Putative endothelin-converting enzyme (BT_3811) in Bacteroides thetaiotaomicron

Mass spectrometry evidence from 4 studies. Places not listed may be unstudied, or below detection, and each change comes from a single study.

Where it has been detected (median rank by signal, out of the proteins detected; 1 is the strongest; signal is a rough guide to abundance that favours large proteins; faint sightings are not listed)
- cultured cells | rank 450 of 2000 (3 studies, 450 to 460)
- cultured cells (Bacteroides thetaiotaomicron with Agathobacter rectalis) | rank 550 of 2000 (1 study)

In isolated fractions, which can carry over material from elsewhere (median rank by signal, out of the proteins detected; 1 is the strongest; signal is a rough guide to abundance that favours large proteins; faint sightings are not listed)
- cultured cells, membranes | rank 120 of 3200 (1 study)